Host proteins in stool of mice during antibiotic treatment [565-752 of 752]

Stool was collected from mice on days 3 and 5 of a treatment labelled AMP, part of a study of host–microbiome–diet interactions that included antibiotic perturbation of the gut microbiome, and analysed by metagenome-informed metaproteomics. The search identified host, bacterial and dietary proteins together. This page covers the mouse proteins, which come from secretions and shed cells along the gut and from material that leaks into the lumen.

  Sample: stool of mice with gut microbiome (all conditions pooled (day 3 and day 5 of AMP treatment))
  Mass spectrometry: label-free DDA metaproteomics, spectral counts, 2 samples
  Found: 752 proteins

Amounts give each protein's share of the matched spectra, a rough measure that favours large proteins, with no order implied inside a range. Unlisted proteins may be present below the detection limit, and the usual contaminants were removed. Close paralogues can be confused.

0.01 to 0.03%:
  A0A0B4J1J5, Immunoglobulin heavy variable V9-3 from Mus musculus
  Abat, 4-aminobutyrate aminotransferase, mitochondrial from Mus musculus
  Acad9, Complex I assembly factor ACAD9, mitochondrial from Mus musculus
  ACO1, Cytoplasmic aconitate hydratase from Homo sapiens
  Actn1, Alpha-actinin-1 from Mus musculus
  Adipoq, Adiponectin from Mus musculus
  AHNAK, Neuroblast differentiation-associated protein AHNAK from Homo sapiens
  AKR1A1, Aldo-keto reductase family 1 member A1 from Homo sapiens
  Alad, Delta-aminolevulinic acid dehydratase from Mus musculus
  AP1B1, AP-1 complex subunit beta-1 from Homo sapiens
  Apoc1, Apolipoprotein C-I from Mus musculus
  Apom, Apolipoprotein M from Mus musculus
  ARCN1, Coatomer subunit delta from Homo sapiens
  Arhgdib, Rho GDP-dissociation inhibitor 2 from Mus musculus
  ARPC1B, Actin-related protein 2/3 complex subunit 1B from Homo sapiens
  ARPC2, Actin-related protein 2/3 complex subunit 2 from Homo sapiens
  Arpc3, Actin-related protein 2/3 complex subunit 3 from Mus musculus
  ARPC4, Actin-related protein 2/3 complex subunit 4 from Homo sapiens
  Atp2a3, Sarcoplasmic/endoplasmic reticulum calcium ATPase 3 from Mus musculus
  Atp5f1c, ATP synthase F(1) complex subunit gamma, mitochondrial from Mus musculus
  Atp5f1d, ATP synthase F(1) complex subunit delta, mitochondrial from Mus musculus
  Atp5mf, ATP synthase F(0) complex subunit f, mitochondrial from Mus musculus
  Atp5pd, ATP synthase peripheral stalk subunit d, mitochondrial from Mus musculus
  Atp5pf, ATP synthase peripheral stalk subunit F6, mitochondrial from Mus musculus
  B3galt5, Beta-1,3-galactosyltransferase 5 from Mus musculus
  B4galnt2, Beta-1,4 N-acetylgalactosaminyltransferase 2 from Mus musculus
  Bpifa2, BPI fold-containing family A member 2 from Mus musculus
  C1qb, Complement C1q subcomponent subunit B from Mus musculus
  C1ra, Complement C1r-A subcomponent from Mus musculus
  C1s2, Complement C1s-1 subcomponent from Mus musculus
  C6, Complement component C6 from Mus musculus
  CAB39, Calcium-binding protein 39 from Homo sapiens
  Calr, Calreticulin from Mus musculus
  Capza1, F-actin-capping protein subunit alpha-1 from Mus musculus
  Casp3, Caspase-3 from Mus musculus
  Cblif, Cobalamin binding intrinsic factor from Mus musculus
  CBR1, Carbonyl reductase [NADPH] 1 from Mus musculus
  Cd38, ADP-ribosyl cyclase/cyclic ADP-ribose hydrolase 1 from Mus musculus
  Cel, Bile salt-activated lipase from Mus musculus
  Cfhr4, Complement factor H-related 4 from Mus musculus
  Chdh, Choline dehydrogenase, mitochondrial from Mus musculus
  Chil4, Chitinase-like protein 4 from Mus musculus
  CLCA1, Calcium-activated chloride channel regulator 1 from Homo sapiens
  Cldn4, Claudin-4 from Mus musculus
  COPA, Coatomer subunit alpha from Homo sapiens
  COPB2, Coatomer subunit beta' from Homo sapiens
  Coro1a, Coronin-1A from Mus musculus
  Cox6b1, Cytochrome c oxidase subunit 6B1 from Mus musculus
  Cpb2, Carboxypeptidase B2 from Mus musculus
  CTNNA1, Catenin alpha-1 from Homo sapiens
  Ctsd, Cathepsin D from Mus musculus
  Cyb5b, Cytochrome b5 type B from Mus musculus
  Ddt, D-dopachrome decarboxylase from Mus musculus
  DDX3X, ATP-dependent RNA helicase DDX3X from Homo sapiens
  Defa26, Alpha-defensin 26 from Mus musculus
  Dsg2, Desmoglein-2 from Mus musculus
  Ear2, Eosinophil cationic protein 2 from Mus musculus
  Ear6, Ear6 protein from Mus musculus
  Echs1, Enoyl-CoA hydratase, mitochondrial from Mus musculus
  EFHD2, EF-hand domain-containing protein D2 from Homo sapiens
  Elane, Neutrophil elastase from Mus musculus
  ENO1, Enolase 1 from Saccharomyces cerevisiae
  Eps8, Epidermal growth factor receptor kinase substrate 8 from Mus musculus
  F10, Coagulation factor X from Mus musculus
  F12, Coagulation factor XII from Mus musculus
  F13a1, Coagulation factor XIII A chain from Mus musculus
  Fam3b, Protein FAM3B from Mus musculus
  Fbp2, Fructose-1,6-bisphosphatase isozyme 2 from Mus musculus
  Fbxo6, F-box only protein 6 from Mus musculus
  Fcn1, Ficolin-1 from Mus musculus
  FH, Fumarate hydratase, mitochondrial from Mus musculus
  Fuca1, Tissue alpha-L-fucosidase from Mus musculus
  Gale, UDP-glucose 4-epimerase from Mus musculus
  Ganab, Neutral alpha-glucosidase AB from Mus musculus
  Gipc2, PDZ domain-containing protein GIPC2 from Mus musculus
  Glb1, Beta-galactosidase from Mus musculus
  Glrx, Glutaredoxin-1 from Mus musculus
  Gm1123, CAR-like soluble protein from Mus musculus
  GNB2, Guanine nucleotide-binding protein G(I)/G(S)/G(T) subunit beta-2 from Homo sapiens
  Gng12, Guanine nucleotide-binding protein G(I)/G(S)/G(O) subunit gamma-12 from Mus musculus
  Gpx6, Glutathione peroxidase 6 from Mus musculus
  Gss, Glutathione synthetase from Mus musculus
  H2-Aa, H-2 class II histocompatibility antigen, A-B alpha chain from Mus musculus
  H3-7, Histone H3-7 from Homo sapiens
  Habp2, Factor VII-activating protease from Mus musculus
  Hadh, Hydroxyacyl-coenzyme A dehydrogenase, mitochondrial from Mus musculus
  Hexb, Beta-hexosaminidase subunit beta from Mus musculus
  Hgfac, Hepatocyte growth factor activator serine protease from Mus musculus
  HNRNPA3, Heterogeneous nuclear ribonucleoprotein A3 from Homo sapiens
  HNRNPK, Heterogeneous nuclear ribonucleoprotein K from Homo sapiens
  Hpcal1, Hippocalcin-like protein 1 from Mus musculus
  Hsd11b2, 11-beta-hydroxysteroid dehydrogenase type 2 from Mus musculus
  Hsd17b11, Estradiol 17-beta-dehydrogenase 11 from Mus musculus
  Idh3b, Isocitrate dehydrogenase from Mus musculus
  Igfals, Insulin-like growth factor-binding protein complex acid labile subunit from Mus musculus
  Ighv6-3, Immunoglobulin heavy variable 6-3 from Mus musculus
  Igkv5-43, Immunoglobulin kappa chain variable 5-43 from Mus musculus
  Il1rap, Interleukin-1 receptor accessory protein from Mus musculus
  Impa1, Inositol monophosphatase 1 from Mus musculus
  Itga6, Integrin alpha-6 from Mus musculus
  Lamp2, Lysosome-associated membrane glycoprotein 2 from Mus musculus
  Lcat, Phosphatidylcholine-sterol acyltransferase from Mus musculus
  Lcn2, Neutrophil gelatinase-associated lipocalin from Mus musculus
  LMNA, Prelamin-A/C from Homo sapiens
  Lypla1, Acyl-protein thioesterase 1 from Mus musculus
  Magt1, Dolichyl-diphosphooligosaccharide--protein glycosyltransferase subunit MAGT1 from Mus musculus
  MAN1A1, Mannosyl-oligosaccharide 1,2-alpha-mannosidase IA from Mus musculus
  Mbl1, Mannose-binding protein A from Mus musculus
  Mgat4c, Alpha-1,3-mannosyl-glycoprotein 4-beta-N-acetylglucosaminyltransferase C from Mus musculus
  Mpst, 3-mercaptopyruvate sulfurtransferase from Mus musculus
  Mtch2, Mitochondrial carrier homolog 2 from Mus musculus
  Muc19, Mucin-19 from Mus musculus
  Naga, Alpha-N-acetylgalactosaminidase from Mus musculus
  Ndufa12, NADH dehydrogenase [ubiquinone] 1 alpha subcomplex subunit 12 from Mus musculus
  Ndufa9, NADH dehydrogenase [ubiquinone] 1 alpha subcomplex subunit 9, mitochondrial from Mus musculus
  Ndufb10, NADH dehydrogenase [ubiquinone] 1 beta subcomplex subunit 10 from Mus musculus
  Ndufb5, NADH dehydrogenase [ubiquinone] 1 beta subcomplex subunit 5, mitochondrial from Mus musculus
  Ndufs3, NADH dehydrogenase [ubiquinone] iron-sulfur protein 3, mitochondrial from Mus musculus
  Nmes1, Normal mucosa of esophagus-specific gene 1 protein from Mus musculus
  Nptn, Neuroplastin from Mus musculus
  OCIAD2, OCIA domain-containing protein 2 from Homo sapiens
  Ocm, Oncomodulin from Mus musculus
  Park7, Parkinson disease protein 7 homolog from Mus musculus
  Pdhb, Pyruvate dehydrogenase E1 component subunit beta, mitochondrial from Mus musculus
  PGAM1, Phosphoglycerate mutase 1 from Homo sapiens
  Pgls, 6-phosphogluconolactonase from Mus musculus
  Pglyrp2, N-acetylmuramoyl-L-alanine amidase from Mus musculus
  Pla2g1b, Phospholipase A2 from Mus musculus
  Plcb3, 1-phosphatidylinositol 4,5-bisphosphate phosphodiesterase beta-3 from Mus musculus
  Plec, Plectin from Mus musculus
  Plxnb2, Plexin-B2 from Mus musculus
  Pon3, Serum paraoxonase/lactonase 3 from Mus musculus
  Prdx3, Thioredoxin-dependent peroxide reductase, mitochondrial from Mus musculus
  Prkar2a, cAMP-dependent protein kinase type II-alpha regulatory subunit from Mus musculus
  Proz, Vitamin K-dependent protein Z from Mus musculus
  Prtn3, Myeloblastin from Mus musculus
  Psmb6, Proteasome subunit beta type-6 from Mus musculus
  Pter, N-acetyltaurine hydrolase from Mus musculus
  Ptprh, Receptor-type tyrosine-protein phosphatase H from Mus musculus
  PYCR3, Pyrroline-5-carboxylate reductase 3 from Homo sapiens
  Pygl, Glycogen phosphorylase, liver form from Mus musculus
  RAB11B, Ras-related protein Rab-11B from Homo sapiens
  RAB6A, Ras-related protein Rab-6A from Homo sapiens
  RAB7A, Ras-related protein Rab-7a from Homo sapiens
  RAP1A, Ras-related protein Rap-1A from Homo sapiens
  Rpia, Ribose-5-phosphate isomerase from Mus musculus
  RPL13, Large ribosomal subunit protein eL13 from Homo sapiens
  RPL34, Large ribosomal subunit protein eL34 from Homo sapiens
  Rpl6, Large ribosomal subunit protein eL6 from Mus musculus
  Rplp2, Large ribosomal subunit protein P2 from Mus musculus
  RPS16, Small ribosomal subunit protein uS9 from Homo sapiens
  RPS18, Small ribosomal subunit protein uS13 from Homo sapiens
  RPS19, Small ribosomal subunit protein eS19 from Homo sapiens
  RPS9, Small ribosomal subunit protein uS4 from Homo sapiens
  S100A11, Protein S100-A11 from Homo sapiens
  S100a13, Protein S100-A13 from Mus musculus
  Saa1, Serum amyloid A-1 protein from Mus musculus
  Saa4, Serum amyloid A-4 protein from Mus musculus
  Scgb2b2, Secretoglobin family 2B member 2 from Mus musculus
  Sdcbp, Syntenin-1 from Mus musculus
  SEC61A1, Protein transport protein Sec61 subunit alpha isoform 1 from Homo sapiens
  Serpina6, Corticosteroid-binding globulin from Mus musculus
  Serpina7, Thyroxine-binding globulin from Mus musculus
  Serpinb11, Serpin B11 from Mus musculus
  Serpinb6c, SPI3C from Mus musculus
  SET, Protein SET from Homo sapiens
  SH3BGRL3, SH3 domain-binding glutamic acid-rich-like protein 3 from Homo sapiens
  Slc16a1, Monocarboxylate transporter 1 from Mus musculus
  Slc25a10, Mitochondrial dicarboxylate carrier from Mus musculus
  Slc25a11, Mitochondrial 2-oxoglutarate/malate carrier protein from Mus musculus
  Slc37a2, Glucose-6-phosphate exchanger SLC37A2 from Mus musculus
  Slc6a14, Sodium- and chloride-dependent neutral and basic amino acid transporter B(0+) from Mus musculus
  Slpi, Antileukoproteinase from Mus musculus
  SNRPD3, Small nuclear ribonucleoprotein Sm D3 from Homo sapiens
  Sod2, Superoxide dismutase [Mn], mitochondrial from Mus musculus
  Sord, Sorbitol dehydrogenase from Mus musculus
  Sult1b1, Sulfotransferase 1B1 from Mus musculus
  Sval1, Prolactin-induced protein from Mus musculus
  Sycn, Syncollin from Mus musculus
  Tfrc, Transferrin receptor protein 1 from Mus musculus
  Tm9sf4, Transmembrane 9 superfamily member 4 from Mus musculus
  Uqcrfs1, Cytochrome b-c1 complex subunit Rieske, mitochondrial from Mus musculus
  Uqcrh, Cytochrome b-c1 complex subunit 6, mitochondrial from Mus musculus
  Uqcrq, Cytochrome b-c1 complex subunit 8 from Mus musculus
  WDR5, WD repeat-containing protein 5 from Homo sapiens
  Xpnpep1, Xaa-Pro aminopeptidase 1 from Mus musculus
  Ywhab, 14-3-3 protein beta/alpha from Mus musculus
  Zmpste24, CAAX prenyl protease 1 homolog from Mus musculus